== Heat shock versus control: crude chromatin fraction of human HEK293 cells (rows 1–226 of 904) ==

Human HEK293 cells were either kept at normal temperature or heat shocked, and a crude chromatin fraction was prepared from each. Heat shock unfolds many proteins, which can then aggregate or move into the nucleus, so they may co-sediment with chromatin. Cells were metabolically labelled with stable-isotope amino acids so that the conditions could be mixed and compared directly.

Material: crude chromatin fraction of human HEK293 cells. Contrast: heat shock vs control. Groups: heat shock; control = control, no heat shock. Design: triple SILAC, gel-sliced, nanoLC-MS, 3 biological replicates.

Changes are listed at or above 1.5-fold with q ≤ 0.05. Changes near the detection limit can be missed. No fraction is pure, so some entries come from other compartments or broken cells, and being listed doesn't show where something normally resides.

Of 2931 proteins compared, 774 were higher and 130 lower in “heat shock” than in “control”.

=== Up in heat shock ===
• Cyclin-dependent kinase inhibitor 2A (CDKN2A/CDKN2B) [P42771]: 13×
• 5-hydroxymethyl-dUMP N-hydrolase (DNPH1) [O43598]: 13×
• DNA ligase 1 (LIG1) [P18858]: 11×
• Oxidized purine nucleoside triphosphate hydrolase (NUDT1) [P36639]: 10×
• Histone chaperone ASF1B (ASF1B) [Q9NVP2]: 10×
• Acidic leucine-rich nuclear phosphoprotein 32 family member E (ANP32E) [Q9BTT0]: 9.7×
• Cyanocobalamin reductase / alkylcobalamin dealkylase (MMACHC) [Q9Y4U1]: 9.3×
• RAC-beta serine/threonine-protein kinase (AKT2) [P31751]: 9.1×
• Platelet-activating factor acetylhydrolase IB subunit alpha1 (PAFAH1B3) [Q15102]: 8.2×
• Small ubiquitin-related modifier 2 (SUMO2) [P61956]: 8.1×
• Ubiquitin-like domain-containing CTD phosphatase 1 (UBLCP1) [Q8WVY7]: 8.1×
• Sorting nexin-3 (SNX3) [O60493]: 7.8×
• Thymidylate synthase (TYMS) [P04818]: 7.8×
• Annexin A5 (ANXA5) [P08758]: 7.7×
• Desumoylating isopeptidase 1 (DESI1) [Q6ICB0]: 7.5×
• Histone PARylation factor 1 (HPF1) [Q9NWY4]: 7.2×
• SOSS complex subunit B1 (NABP2/NABP1) [Q9BQ15]: 7.2×
• Grancalcin (GCA) [P28676]: 7.1×
• Isopentenyl-diphosphate Delta-isomerase 1 (IDI1) [Q13907]: 7×
• Proteasome subunit alpha type-3 (PSMA3) [P25788]: 6.8×
• Proteasome subunit beta type-5 (PSMB5) [P28074]: 6.6×
• Proteasome subunit alpha type-5 (PSMA5) [P28066]: 6.6×
• Intraflagellar transport protein 25 homolog (IFT25) [Q9Y547]: 6.4×
• ADP-ribosylation factor-like protein 2-binding protein (ARL2BP) [Q9Y2Y0]: 6.3×
• Ubiquitin-conjugating enzyme E2 T (UBE2T) [Q9NPD8]: 6.3×
• Transcriptional regulator QRICH1 (QRICH1) [Q2TAL8]: 6.2×
• Protein phosphatase 1G (PPM1G) [O15355]: 6.2×
• Ubiquitin-conjugating enzyme E2 E1 (UBE2E1/UBE2E2/UBE2E3) [P51965]: 6.1×
• Snurportin-1 (SNUPN) [O95149]: 6.1×
• Adenylate kinase isoenzyme 6 (AK6) [Q9Y3D8]: 6×
• DCN1-like protein 5 (DCUN1D5) [Q9BTE7]: 6×
• Nitric oxide synthase-interacting protein (NOSIP) [Q9Y314]: 5.9×
• Zinc-regulated GTPase metalloprotein activator 1A (ZNG1A/ZNG1E) [Q9BRT8]: 5.9×
• Proteasome subunit beta type-2 (PSMB2) [P49721]: 5.9×
• Flap endonuclease 1 (FEN1) [P39748]: 5.8×
• Sulfotransferase 1A1 (SULT1A1/SULT1A2) [P50225]: 5.8×
• Proteasome subunit alpha type-1 (PSMA1) [P25786]: 5.8×
• Dihydrofolate reductase (DHFR) [P00374]: 5.8×
• Ankyrin repeat and SOCS box protein 6 (ASB6) [Q9NWX5]: 5.7×
• Ubiquitin-conjugating enzyme E2 S (UBE2S) [Q16763]: 5.7×
• E3 ubiquitin-protein ligase TRIM65 (TRIM65) [Q6PJ69]: 5.7×
• Fas apoptotic inhibitory molecule 1 (FAIM) [Q9NVQ4]: 5.6×
• S-phase kinase-associated protein 2 (SKP2) [Q13309]: 5.6×
• Proteasome subunit alpha type-4 (PSMA4) [P25789]: 5.6×
• Box C/D snoRNA protein 1 (ZNHIT6) [Q9NWK9]: 5.6×
• TIP41-like protein (TIPRL) [O75663]: 5.5×
• tRNA-dihydrouridine(47) synthase [NAD(P)(+)]-like (DUS3L) [Q96G46]: 5.5×
• 26S proteasome regulatory subunit 8 (PSMC5) [P62195]: 5.5×
• Proteasome subunit beta type-6 (PSMB6) [P28072]: 5.4×
• Creatine kinase B-type (CKB) [P12277]: 5.4×
• Translationally-controlled tumor protein (TPT1) [P13693]: 5.4×
• 26S proteasome non-ATPase regulatory subunit 7 (PSMD7) [P51665]: 5.4×
• Proteasome subunit alpha type-2 (PSMA2) [P25787]: 5.3×
• Nucleolar transcription factor 1 (UBTF) [P17480]: 5.3×
• Tubulin-folding cofactor B (TBCB) [Q99426]: 5.3×
• RNA polymerase I-specific transcription initiation factor RRN3 (RRN3) [Q9NYV6]: 5.3×
• 26S proteasome regulatory subunit 6B (PSMC4) [P43686]: 5.3×
• Proteasome subunit beta type-1 (PSMB1) [P20618]: 5.3×
• Importin-8 (IPO8) [O15397]: 5.3×
• Farnesyl pyrophosphate synthase (FDPS) [P14324]: 5.2×
• Importin-4 (IPO4) [Q8TEX9]: 5.2×
• Ubiquitin thioesterase OTUB1 (OTUB1) [Q96FW1]: 5.1×
• Peptidyl-prolyl cis-trans isomerase D (PPID) [Q08752]: 5.1×
• E3 SUMO-protein ligase ZNF451 (ZNF451) [Q9Y4E5]: 5×
• 26S proteasome non-ATPase regulatory subunit 13 (PSMD13) [Q9UNM6]: 5×
• SUMO-activating enzyme subunit 1 (SAE1) [Q9UBE0]: 5×
• Ubiquitin carboxyl-terminal hydrolase 11 (USP11) [P51784]: 5×
• Mannose-6-phosphate isomerase (MPI) [P34949]: 5×
• 26S proteasome non-ATPase regulatory subunit 12 (PSMD12) [O00232]: 5×
• RAB7A-interacting MON1-CCZ1 complex subunit 1 (RIMOC1) [A6NDU8]: 5×
• 26S proteasome non-ATPase regulatory subunit 2 (PSMD2) [Q13200]: 4.9×
• Pseudouridylate synthase TRUB1 (TRUB1) [Q8WWH5]: 4.9×
• 26S proteasome non-ATPase regulatory subunit 10 (PSMD10) [O75832]: 4.9×
• Adenosine kinase (ADK) [P55263]: 4.9×
• RNA polymerase II subunit A C-terminal domain phosphatase SSU72 (SSU72) [Q9NP77]: 4.9×
• THAP domain-containing protein 11 (THAP11) [Q96EK4]: 4.8×
• Serine/threonine-protein kinase VRK1 (VRK1) [Q99986]: 4.8×
• 26S proteasome non-ATPase regulatory subunit 8 (PSMD8) [P48556]: 4.8×
• SWI/SNF-related matrix-associated actin-dependent regulator of chromatin subfamily A containing DEAD/H box 1 (SMARCAD1) [Q9H4L7]: 4.8×
• Coiled-coil domain-containing protein 97 (CCDC97) [Q96F63]: 4.7×
• Proteasome subunit alpha type-7 (PSMA7) [O14818]: 4.7×
• 26S proteasome regulatory subunit 10B (PSMC6) [P62333]: 4.7×
• Protein phosphatase EYA3 (EYA3) [Q99504]: 4.7×
• SUMO-activating enzyme subunit 2 (UBA2) [Q9UBT2]: 4.7×
• Ribonuclease H2 subunit B (RNASEH2B) [Q5TBB1]: 4.7×
• Ribonuclease H2 subunit C (RNASEH2C) [Q8TDP1]: 4.7×
• Proteasome subunit beta type-3 (PSMB3) [P49720]: 4.7×
• Glutathione S-transferase Mu 3 (GSTM3) [P21266]: 4.6×
• Proteasome subunit beta type-4 (PSMB4) [P28070]: 4.6×
• 26S proteasome regulatory subunit 7 (PSMC2) [P35998]: 4.6×
• UBX domain-containing protein 1 (UBXN1) [Q04323]: 4.6×
• General transcription factor II-I (GTF2I) [P78347]: 4.6×
• 26S proteasome non-ATPase regulatory subunit 11 (PSMD11) [O00231]: 4.6×
• Proteasome subunit alpha type-6 (PSMA6) [P60900]: 4.6×
• Purine nucleoside phosphorylase (PNP) [P00491]: 4.6×
• GA-binding protein alpha chain (GABPA) [Q06546]: 4.6×
• Dual specificity protein phosphatase 9 (DUSP9) [Q99956]: 4.5×
• DNA excision repair protein ERCC-6 (ERCC6) [Q03468]: 4.5×
• Proteasome maturation protein (POMP) [Q9Y244]: 4.5×
• Cyclin-dependent kinase 1 (CDK1) [P06493]: 4.5×
• RNA cytosine C(5)-methyltransferase NSUN2 (NSUN2) [Q08J23]: 4.5×
• Microtubule-associated protein RP/EB family member 2 (MAPRE2) [Q15555]: 4.5×
• Endophilin-B1 (SH3GLB1) [Q9Y371]: 4.5×
• Transcriptional repressor protein YY1 (YY1) [P25490]: 4.4×
• Deoxyhypusine hydroxylase (DOHH) [Q9BU89]: 4.4×
• Proteasome subunit beta type-7 (PSMB7) [Q99436]: 4.4×
• Chromodomain-helicase-DNA-binding protein 8 (CHD8) [Q9HCK8]: 4.4×
• NudC domain-containing protein 2 (NUDCD2) [Q8WVJ2]: 4.4×
• Mitogen-activated protein kinase 14 (MAPK14) [Q16539]: 4.3×
• Ubiquitin carboxyl-terminal hydrolase isozyme L5 (UCHL5) [Q9Y5K5]: 4.3×
• Copine-1 (CPNE1) [Q99829]: 4.3×
• Vacuolar protein-sorting-associated protein 25 (VPS25) [Q9BRG1]: 4.3×
• DNA polymerase delta catalytic subunit (POLD1) [P28340]: 4.3×

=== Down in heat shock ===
• GTP-binding protein 10 (GTPBP10) [A4D1E9]: 3.2×
• Ribosomal RNA small subunit methyltransferase NEP1 (EMG1) [Q92979]: 2.9×
• Small ribosomal subunit protein uS10 (RPS20) [P60866]: 2.5×
• Double-stranded RNA-specific editase B2 (ADARB2) [Q9NS39]: 2.4×
• Small ribosomal subunit protein eS19 (RPS19) [P39019]: 2.4×
• Amyloid-beta precursor protein (APP) [P05067]: 2.4×
• Small ribosomal subunit protein eS21 (RPS21) [P63220]: 2.3×
• Large ribosomal subunit protein eL43 (RPL37A) [P61513]: 2.3×
• Small ribosomal subunit protein eS12 (RPS12) [P25398]: 2.3×
• RNA cytidine acetyltransferase (NAT10) [Q9H0A0]: 2.3×
• Dolichyl-diphosphooligosaccharide--protein glycosyltransferase subunit DAD1 (DAD1) [P61803]: 2.2×
• Large ribosomal subunit protein eL29 (RPL29) [P47914]: 2.2×
• Small ribosomal subunit protein uS19 (RPS15) [P62841]: 2.2×
• Ubiquitin-like FUBI-ribosomal protein eS30 fusion protein (FAU) [P62861]: 2.2×
• Large ribosomal subunit protein eL42 (RPL36A) [P83881]: 2.2×
• Small ribosomal subunit protein uS15 (RPS13) [P62277]: 2.2×
• Probable ATP-dependent RNA helicase DDX28 (DDX28) [Q9NUL7]: 2.2×
• Small ribosomal subunit protein uS8 (RPS15A) [P62244]: 2.2×
• Small ribosomal subunit protein uS13 (RPS18) [P62269]: 2.1×
• Small ribosomal subunit protein eS26 (RPS26/RPS26P11) [P62854]: 2.1×
• Small ribosomal subunit protein uS5 (RPS2) [P15880]: 2.1×
• Small ribosomal subunit protein eS27 (RPS27) [P42677]: 2.1×
• Small ribosomal subunit protein eS17 (RPS17) [P08708]: 2.1×
• Large ribosomal subunit protein uL16 (RPL10) [P27635]: 2.1×
• Large ribosomal subunit protein eL27 (RPL27) [P61353]: 2.1×
• Small ribosomal subunit protein uS3 (RPS3) [P23396]: 2.1×
• Large ribosomal subunit protein uL10 (RPLP0/RPLP0P6) [P05388]: 2.1×
• Large ribosomal subunit protein eL33 (RPL35A) [P18077]: 2.1×
• Small ribosomal subunit protein uS2 (RPSA) [P08865]: 2.1×
• Large ribosomal subunit protein P2 (RPLP2) [P05387]: 2.1×
• Kelch-like protein 15 (KLHL15) [Q96M94]: 2.1×
• Large ribosomal subunit protein eL36 (RPL36) [Q9Y3U8]: 2×
• Small ribosomal subunit protein uS9 (RPS16) [P62249]: 2×
• Large ribosomal subunit protein eL31 (RPL31) [P62899]: 2×
• Large ribosomal subunit protein eL37 (RPL37) [P61927]: 2×
• Large ribosomal subunit protein eL30 (RPL30) [P62888]: 2×
• Large ribosomal subunit protein eL28 (RPL28) [P46779]: 2×
• Small ribosomal subunit protein eS25 (RPS25) [P62851]: 1.9×
• Large ribosomal subunit protein uL15 (RPL27A) [P46776]: 1.9×
• Large ribosomal subunit protein uL2 (RPL8) [P62917]: 1.9×
• Large ribosomal subunit protein uL11 (RPL12) [P30050]: 1.9×
• Twinkle mtDNA helicase (TWNK) [Q96RR1]: 1.9×
• Small ribosomal subunit protein uS17 (RPS11) [P62280]: 1.9×
• Large ribosomal subunit protein eL19 (RPL19) [P84098]: 1.9×
• Large ribosomal subunit protein eL21 (RPL21) [P46778]: 1.9×
• Adhesion G protein-coupled receptor L2 (ADGRL2) [O95490]: 1.9×
• Large ribosomal subunit protein eL38 (RPL38) [P63173]: 1.9×
• Large ribosomal subunit protein uL23 (RPL23A) [P62750]: 1.9×
• Large ribosomal subunit protein uL14 (RPL23) [P62829]: 1.9×
• Large ribosomal subunit protein eL24 (RPL24) [P83731]: 1.9×
• Large ribosomal subunit protein uL13 (RPL13A) [P40429]: 1.9×
• Large ribosomal subunit protein P1 (RPLP1) [P05386]: 1.8×
• Mitochondrial proton/calcium exchanger protein (LETM1) [O95202]: 1.8×
• Large ribosomal subunit protein uL29 (RPL35) [P42766]: 1.8×
• Tetratricopeptide repeat protein 17 (TTC17) [Q96AE7]: 1.8×
• Ras GTPase-activating-like protein IQGAP3 (IQGAP3) [Q86VI3]: 1.8×
• Trifunctional enzyme subunit beta, mitochondrial (HADHB) [P55084]: 1.8×
• Cullin-7 (CUL7) [Q14999]: 1.8×
• Large ribosomal subunit protein uL6 (RPL9) [P32969]: 1.8×
• Serine beta-lactamase-like protein LACTB, mitochondrial (LACTB) [P83111]: 1.8×
• Golgi membrane protein 1 (GOLM1) [Q8NBJ4]: 1.8×
• Large ribosomal subunit protein eL34 (RPL34) [P49207]: 1.8×
• Nischarin (NISCH) [Q9Y2I1]: 1.8×
• Large ribosomal subunit protein uL18 (RPL5) [P46777]: 1.8×
• Small ribosomal subunit protein uS7 (RPS5) [P46782]: 1.7×
• Small ribosomal subunit protein eS24 (RPS24) [P62847]: 1.7×
• High affinity cationic amino acid transporter 1 (SLC7A1) [P30825]: 1.7×
• Methionine aminopeptidase 2 (METAP2) [P50579]: 1.7×
• Cullin-3 (CUL3) [Q13618]: 1.7×
• Small ribosomal subunit protein uS4 (RPS9) [P46781]: 1.7×
• Large ribosomal subunit protein eL14 (RPL14) [P50914]: 1.7×
• Large ribosomal subunit protein uL24 (RPL26) [P61254]: 1.7×
• Large ribosomal subunit protein eL13 (RPL13) [P26373]: 1.7×
• Small ribosomal subunit protein eS10 (RPS10) [P46783]: 1.7×
• Large ribosomal subunit protein uL22 (RPL17) [P18621]: 1.7×
• Small ribosomal subunit protein eS1 (RPS3A) [P61247]: 1.7×
• Protein transport protein Sec61 subunit beta (SEC61B) [P60468]: 1.7×
• Large ribosomal subunit protein eL20 (RPL18A) [Q02543]: 1.7×
• Mitochondrial disaggregase (CLPB) [Q9H078]: 1.7×
• Unconventional myosin-XIX (MYO19) [Q96H55]: 1.7×
• Small ribosomal subunit protein eS6 (RPS6) [P62753]: 1.7×
• Large ribosomal subunit protein uL1 (RPL10A) [P62906]: 1.7×
• Large ribosomal subunit protein uL30 (RPL7) [P18124]: 1.7×
• Small ribosomal subunit protein eS4, X isoform (RPS4X) [P62701]: 1.7×
• Small ribosomal subunit protein uS12 (RPS23) [P62266]: 1.7×
• Large ribosomal subunit protein eL32 (RPL32) [P62910]: 1.7×
• Large ribosomal subunit protein eL15 (RPL15) [P61313]: 1.7×
• Anoctamin-6 (ANO6) [Q4KMQ2]: 1.7×
• Large ribosomal subunit protein eL8 (RPL7A) [P62424]: 1.7×
• Protein LLP homolog (LLPH) [Q9BRT6]: 1.7×
• Large ribosomal subunit protein uL3 (RPL3) [P39023]: 1.7×
• Endoplasmic reticulum-Golgi intermediate compartment protein 3 (ERGIC3) [Q9Y282]: 1.6×
• Signal-induced proliferation-associated 1-like protein 2 (SIPA1L2) [Q9P2F8]: 1.6×
• Alpha-1,2-mannosyltransferase ALG9 (ALG9) [Q9H6U8]: 1.6×
• Ribosome-binding protein 1 (RRBP1) [Q9P2E9]: 1.6×
• Galectin-3-binding protein (LGALS3BP) [Q08380]: 1.6×
• Ribosomal protein uL24-like (RPL26L1) [Q9UNX3]: 1.6×
• Cytoplasmic dynein 2 heavy chain 1 (DYNC2H1) [Q8NCM8]: 1.6×
• Zinc transporter ZIP10 (SLC39A10) [Q9ULF5]: 1.6×
• Membralin (TMEM259) [Q4ZIN3]: 1.6×
• Transducin beta-like protein 2 (TBL2) [Q9Y4P3]: 1.6×
• Exosome complex component RRP42 (EXOSC7) [Q15024]: 1.6×
• Plakophilin-2 (PKP2) [Q99959]: 1.6×
• V-type proton ATPase subunit B, brain isoform (ATP6V1B2) [P21281]: 1.6×
• Vacuolar ATPase assembly protein VMA12 (VMA12) [Q8N511]: 1.6×
• Metalloreductase STEAP3 (STEAP3) [Q658P3]: 1.6×
• F-box/WD repeat-containing protein 8 (FBXW8) [Q8N3Y1]: 1.6×
• Cullin-2 (CUL2) [Q13617]: 1.6×
• Plasma membrane calcium-transporting ATPase 1 (ATP2B1) [P20020]: 1.6×
• Protein ARV1 (ARV1) [Q9H2C2]: 1.6×
• Disintegrin and metalloproteinase domain-containing protein 10 (ADAM10) [O14672]: 1.6×
• Trifunctional enzyme subunit alpha, mitochondrial (HADHA) [P40939]: 1.6×
• FAD-dependent oxidoreductase domain-containing protein 1 (FOXRED1) [Q96CU9]: 1.6×

Most of the strongest gains are small soluble enzymes and regulators such as NUDT1, DNPH1, TYMS and IDI1, along with proteasome core subunits (PSMA3, PSMA5, PSMB5) and the histone chaperone ASF1B. Ribosomal proteins of both subunits are consistently lower. A crude chromatin pellet also collects heat-induced insoluble aggregates, so a gain does not necessarily mean direct binding to DNA.